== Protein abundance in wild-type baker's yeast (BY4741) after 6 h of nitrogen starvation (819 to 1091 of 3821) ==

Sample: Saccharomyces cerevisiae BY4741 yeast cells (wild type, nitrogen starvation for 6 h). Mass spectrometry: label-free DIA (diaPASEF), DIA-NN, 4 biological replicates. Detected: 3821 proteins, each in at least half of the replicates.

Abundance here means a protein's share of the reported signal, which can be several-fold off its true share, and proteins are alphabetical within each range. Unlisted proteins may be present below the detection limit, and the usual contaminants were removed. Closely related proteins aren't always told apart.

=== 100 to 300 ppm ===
gene	protein
AAP1	Alanine/arginine aminopeptidase
ABP140	tRNA(Thr) (cytosine(32)-N(3))-methyltransferase
AIM2	Protein AIM2
ARC35	Actin-related protein 2/3 complex subunit 2
ARF2	ADP-ribosylation factor 2
ARO7	Chorismate mutase
ATG27	Autophagy-related protein 27
ATG33	Autophagy-related protein 33
ATG42	Vacuolar serine-type carboxypeptidase ATG42
ATX1	Copper chaperone ATX1
AVT7	Vacuolar amino acid transporter 7
AYR1	NADPH-dependent 1-acyldihydroxyacetone phosphate reductase
BGL2	Glucan 1,3-beta-glucosidase
BUL1	Ubiquitin ligase-binding protein BUL1
CAJ1	Protein CAJ1
CCC1	Protein CCC1
CCS1	Superoxide dismutase 1 copper chaperone
CDC11	Cell division control protein 11
CDC25	Cell division control protein 25
CDC37	Hsp90 co-chaperone Cdc37
CDC55	Protein phosphatase PP2A regulatory subunit B
CHO1	CDP-diacylglycerol--serine O-phosphatidyltransferase
CHO2	Phosphatidylethanolamine N-methyltransferase
CIC1	Proteasome-interacting protein CIC1
CKA1	Casein kinase II subunit alpha
CKI1	Choline kinase
CMK1	Calcium/calmodulin-dependent protein kinase I
CRP1	Cruciform DNA-recognizing protein 1
CSR1	Phosphatidylinositol transfer protein CSR1
CTP1	Tricarboxylate transport protein
DAP2	Dipeptidyl aminopeptidase B
DBP3	ATP-dependent RNA helicase DBP3
DIC1	Mitochondrial dicarboxylate transporter
DID2	Vacuolar protein-sorting-associated protein 46
DID4	DOA4-independent degradation protein 4
DIP5	Dicarboxylic amino acid permease
DLD1	D-lactate dehydrogenase [cytochrome] 1, mitochondrial
DNM1	Dynamin-related protein DNM1
DOA1	Protein DOA1
DOT5	Peroxiredoxin DOT5
DPH5	Diphthine methyl ester synthase
DTD1	D-aminoacyl-tRNA deacylase
EDE1	EH domain-containing and endocytosis protein 1
EMC1	ER membrane protein complex subunit 1
EMC2	ER membrane protein complex subunit 2
EMC5	ER membrane protein complex subunit 5
EMP70	Transmembrane 9 superfamily member 1
END3	Actin cytoskeleton-regulatory complex protein END3
ENT3	Epsin-3
ERG26	Sterol-4-alpha-carboxylate 3-dehydrogenase ERG26, decarboxylating
ERG27	3-keto-steroid reductase ERG27
ERG8	Phosphomevalonate kinase
ERO1	Endoplasmic oxidoreductin-1
ERP2	Protein ERP2
ERV29	ER-derived vesicles protein ERV29
EUG1	Protein disulfide-isomerase EUG1
EXG1	Glucan 1,3-beta-glucosidase I/II
FAA4	Long-chain-fatty-acid--CoA ligase 4
FIS1	Mitochondrial fission 1 protein
FMP41	Oxaloacetate tautomerase FMP41, mitochondrial
FPR2	Peptidyl-prolyl cis-trans isomerase FPR2
FRA1	Putative Xaa-Pro aminopeptidase FRA1
FSH1	Family of serine hydrolases 1
GCD6	Translation initiation factor eIF2B subunit epsilon
GCS1	ADP-ribosylation factor GTPase-activating protein GCS1
GDB1	Glycogen debranching enzyme
GGA2	ADP-ribosylation factor-binding protein GGA2
GLC3	1,4-alpha-glucan-branching enzyme
GLO3	ADP-ribosylation factor GTPase-activating protein GLO3
GPA1	Guanine nucleotide-binding protein alpha-1 subunit
GPI16	GPI transamidase component GPI16
GSC2	1,3-beta-glucan synthase component GSC2
GSH2	Glutathione synthetase GSH2
HAM1	Inosine triphosphate pyrophosphatase
HBT1	Protein HBT1
HPA3	D-amino-acid N-acetyltransferase HPA3
HPT1	Hypoxanthine-guanine phosphoribosyltransferase
IFA38	Very-long-chain 3-oxoacyl-CoA reductase
IGO2	mRNA stability protein IGO2
ILV6	Acetolactate synthase small subunit, mitochondrial
ISN1	IMP-specific 5'-nucleotidase 1
KRE33	RNA cytidine acetyltransferase
KRR1	KRR1 small subunit processome component
KTR1	Alpha-1,2 mannosyltransferase KTR1
KTR3	Probable mannosyltransferase KTR3
LEO1	RNA polymerase-associated protein LEO1
LHP1	La protein homolog
LSG1	Large subunit GTPase 1
LSM4	LSM complex subunit LSM4
LSM5	LSM complex subunit LSM5
LSM6	LSM complex subunit LSM6
MAS2	Mitochondrial-processing peptidase subunit alpha
MCA1	Metacaspase-1
MCM5	Minichromosome maintenance protein 5
MET10	Sulfite reductase [NADPH] flavoprotein component
MEU1	S-methyl-5'-thioadenosine phosphorylase
MNN5	Alpha-1,2-mannosyltransferase MNN5
MNN9	Mannan polymerase complexes subunit MNN9
MRI1	Methylthioribose-1-phosphate isomerase
MSS116	ATP-dependent RNA helicase MSS116, mitochondrial
MTC1	Maintenance of telomere capping protein 1
MTD1	Methylenetetrahydrofolate dehydrogenase [NAD(+)]
MTR4	ATP-dependent RNA helicase DOB1
MYO2	Myosin-2
NDI1	Rotenone-insensitive NADH-ubiquinone oxidoreductase, mitochondrial
NHP2	H/ACA ribonucleoprotein complex subunit NHP2
NIF3	NGG1-interacting factor 3
NMA111	Pro-apoptotic serine protease NMA111
NNR2	ATP-dependent (S)-NAD(P)H-hydrate dehydratase
NOC2	Nucleolar complex protein 2
NOP10	H/ACA ribonucleoprotein complex subunit NOP10
NPL6	Chromatin structure-remodeling complex subunit RSC7
NUG1	Nuclear GTP-binding protein NUG1
NUP57	Nucleoporin NUP57
OLE1	Acyl-CoA desaturase 1
OSH7	Oxysterol-binding protein homolog 7
OST1	Dolichyl-diphosphooligosaccharide--protein glycosyltransferase subunit 1
OXP1	5-oxoprolinase
PAN1	Actin cytoskeleton-regulatory complex protein PAN1
PAT1	Deadenylation-dependent mRNA-decapping factor PAT1
PCM1	Phosphoacetylglucosamine mutase
PDC6	Pyruvate decarboxylase isozyme 3
PDX1	Pyruvate dehydrogenase complex protein X component, mitochondrial
PFD1	Prefoldin subunit 1
PFY1	Profilin
PGA3	Plasma membrane-associated coenzyme Q6 reductase PGA3
PHO8	Repressible alkaline phosphatase
PHO86	Inorganic phosphate transporter PHO86
PMC1	Calcium-transporting ATPase 2
PMR1	Calcium-transporting ATPase 1
PMT1	Dolichyl-phosphate-mannose--protein mannosyltransferase 1
PNS1	Protein PNS1
PPX1	Polyphosphatase
PRD1	Saccharolysin
PRP43	Pre-mRNA-splicing factor ATP-dependent RNA helicase PRP43
PRS2	Ribose-phosphate pyrophosphokinase 2
PRS5	Ribose-phosphate pyrophosphokinase 5
PTC2	Protein phosphatase 2C homolog 2
PUF6	Pumilio homology domain family member 6
PUS1	tRNA pseudouridine synthase 1
PUT1	Proline dehydrogenase, mitochondrial
PWP1	Periodic tryptophan protein 1
QCR10	Cytochrome b-c1 complex subunit 10, mitochondrial
RBG2	Ribosome-interacting GTPase 2
RDL1	Thiosulfate:glutathione sulfurtransferase
RFC2	Replication factor C subunit 2
RFS1	Protein RFS1
RHO3	GTP-binding protein RHO3
RNY1	Ribonuclease T2-like
RPA135	DNA-directed RNA polymerase I subunit RPA135
RPA49	DNA-directed RNA polymerase I subunit RPA49
RPB11	DNA-directed RNA polymerase II subunit RPB11
RPB7	DNA-directed RNA polymerase II subunit RPB7
RPL9A	Large ribosomal subunit protein uL6A
RPN12	26S proteasome regulatory subunit RPN12
RPO21	DNA-directed RNA polymerase II subunit RPB1
RRP1	Ribosomal RNA-processing protein 1
RSC8	Chromatin structure-remodeling complex protein RSC8
RTG2	Retrograde regulation protein 2
SAM4	Homocysteine S-methyltransferase 2
SCD6	Protein SCD6
SCL1	Proteasome subunit alpha type-1
SDH2	Succinate dehydrogenase [ubiquinone] iron-sulfur subunit, mitochondrial
SDS24	Protein SDS24
SEC17	Alpha-soluble NSF attachment protein
SEC72	Translocation protein SEC72
SFB3	SED5-binding protein 3
SHB17	Sedoheptulose 1,7-bisphosphatase
SHP1	UBX domain-containing protein 1
SLA2	Protein SLA2
SLC1	1-acyl-sn-glycerol-3-phosphate acyltransferase
SNC2	Synaptobrevin homolog 2
SNF1	Carbon catabolite-derepressing protein kinase
SNF4	5'-AMP-activated protein kinase subunit gamma
SNZ1	Pyridoxal 5'-phosphate synthase subunit SNZ1
SPT5	Transcription elongation factor SPT5
SRO9	RNA-binding protein SRO9
SRP54	Signal recognition particle subunit SRP54
SSD1	Protein SSD1
STF1	F(1)-ATPase inhibitor STF1, mitochondrial
STF2	ATPase-stabilizing factor 15 kDa protein
STO1	Nuclear cap-binding protein complex subunit 1
STT3	Dolichyl-diphosphooligosaccharide--protein glycosyltransferase subunit STT3
SUI1	Eukaryotic translation initiation factor eIF-1
SYP1	Suppressor of yeast profilin deletion
TIM17	Mitochondrial import inner membrane translocase subunit TIM17
TIM44	Mitochondrial import inner membrane translocase subunit TIM44
TMA17	Translation machinery-associated protein 17
TOA2	Transcription initiation factor IIA subunit 2
TOM20	Mitochondrial import receptor subunit TOM20
TPA1	Prolyl 3,4-dihydroxylase TPA1
TPD3	Protein phosphatase PP2A regulatory subunit A
TPM2	Tropomyosin-2
TRM112	Multifunctional methyltransferase subunit TRM112
TSA2	Peroxiredoxin TSA2
TUB3	Tubulin alpha-3 chain
UBC13	Ubiquitin-conjugating enzyme E2 13
UFD1	Ubiquitin fusion degradation protein 1
VIP1	Inositol hexakisphosphate and diphosphoinositol-pentakisphosphate kinase
VPS21	Vacuolar protein sorting-associated protein 21
VPS74	Vacuolar protein sorting-associated protein 74
VTC4	Vacuolar transporter chaperone complex subunit 4
YAR1	Ankyrin repeat-containing protein YAR1
YBR085C-A	Uncharacterized protein YBR085C-A
YBR259W	Uncharacterized protein YBR259W
YBR287W	Uncharacterized transporter YBR287W
YBT1	ATP-dependent bile acid permease
YCK2	Casein kinase I homolog 2
YET1	Endoplasmic reticulum transmembrane protein 1
YFR006W	Uncharacterized peptidase YFR006W
YGR054W	Eukaryotic translation initiation factor 2A
YJL045W/SDH1	Succinate dehydrogenase [ubiquinone] flavoprotein subunit 2, mitochondrial
YJL055W	LOG family protein YJL055W
YJL068C	S-formylglutathione hydrolase
YKR018C	IML2-like protein YKR018C
YLR225C	Uncharacterized SVF1-like protein YLR225C
YMC1	Mitochondrial glycine transporter YMC1
YML131W	Uncharacterized membrane protein YML131W
YMR074C	Uncharacterized protein YMR074C
YOL057W	Probable dipeptidyl peptidase 3
YOL098C	Uncharacterized protein YOL098C
YOR131C	Uncharacterized hydrolase YOR131C
YPR098C	Uncharacterized mitochondrial outer membrane protein YPR098C
ZPR1	Zinc finger chaperone ZPR1

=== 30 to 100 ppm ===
symbol	protein name
BET3	Trafficking protein particle complex subunit BET3
CBC2	Nuclear cap-binding protein subunit 2
CDC33	Eukaryotic translation initiation factor 4E
DAL2	Allantoicase
DPL1	Sphingosine-1-phosphate lyase
DSD1	D-serine dehydratase
DSK2	Ubiquitin domain-containing protein DSK2
EDC3	Enhancer of mRNA-decapping protein 3
ETT1	Enhancer of translation termination 1
GCD7	Translation initiation factor eIF2B subunit beta
GIN4	Serine/threonine-protein kinase GIN4
GRX7	Monothiol glutaredoxin-7
HOS2	Probable histone deacetylase HOS2
HSP150	Cell wall mannoprotein HSP150
HSP42	Heat shock protein 42
LCB2	Serine palmitoyltransferase 2
LEM3	Phospholipid-transporting ATPase accessory subunit LEM3
LOC1	60S ribosomal subunit assembly/export protein LOC1
LSB3	LAS seventeen-binding protein 3
MAP2	Methionine aminopeptidase 2
MAS1	Mitochondrial-processing peptidase subunit beta
NAM7	ATP-dependent helicase NAM7
PBR1	Uncharacterized oxidoreductase YNL181W
PDR16	Phosphatidylinositol transfer protein PDR16
PHO13	4-nitrophenylphosphatase
PRM15	Phosphoribomutase
PTC7	Protein phosphatase 2C homolog 7, mitochondrial
QCR9	Cytochrome b-c1 complex subunit 9, mitochondrial
QRI1	UDP-N-acetylglucosamine pyrophosphorylase
RLP24	Ribosome biogenesis protein RLP24
RPB5	DNA-directed RNA polymerases I, II, and III subunit RPABC1
RPL4B	Large ribosomal subunit protein uL4B
RRP43	Exosome complex component RRP43
SCH9	Serine/threonine-protein kinase SCH9
SEC7	ADP-ribosylation factor guanine nucleotide-exchange factor SEC7
SEH1	Nucleoporin SEH1
SRP40	Suppressor protein SRP40
SRP68	Signal recognition particle subunit SRP68
THI20	Hydroxymethylpyrimidine/phosphomethylpyrimidine kinase THI20
TPS3	Trehalose synthase complex regulatory subunit TPS3
TRM8	tRNA (guanine-N(7)-)-methyltransferase
TYR1	Prephenate dehydrogenase [NADP(+)]
UBP3	Ubiquitin carboxyl-terminal hydrolase 3
VID27	Vacuolar import and degradation protein 27
VMA7	V-type proton ATPase subunit F
YBL029C-A	UPF0768 protein YBL029C-A
YGL082W	Uncharacterized protein YGL082W
YPT31	GTP-binding protein YPT31/YPT8
ZRT1	Zinc-regulated transporter 1